# Homo sapiens A0A140VJI7 – Testicular tissue protein Li 61

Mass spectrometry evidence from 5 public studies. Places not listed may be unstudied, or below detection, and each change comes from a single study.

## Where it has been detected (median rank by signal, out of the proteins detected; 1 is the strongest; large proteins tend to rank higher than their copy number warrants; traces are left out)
vagina (microbial community with Homo sapiens); no. 40 of 520 (1 study)
blood platelets; no. 2400 of 4100 (1 study)
coronary artery smooth muscle cells; no. 2500 of 3700 (2 studies, 2300 to 2600)

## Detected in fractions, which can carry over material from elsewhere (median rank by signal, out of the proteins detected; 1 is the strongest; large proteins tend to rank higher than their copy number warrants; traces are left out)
RPE-1 cells, culture medium; no. 110 of 410 (1 study)